# Felis catus PMM2 – Phosphomannomutase

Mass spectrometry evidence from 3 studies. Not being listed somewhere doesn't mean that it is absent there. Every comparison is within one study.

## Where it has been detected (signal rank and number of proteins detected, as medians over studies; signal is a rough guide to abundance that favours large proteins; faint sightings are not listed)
  skeletal muscle: no. 430 of 2100 (1 study)
  renal cortex: no. 660 of 2600 (1 study)
  renal medulla: no. 810 of 2400 (1 study)
  blood serum: no. 1100 of 1600 (1 study)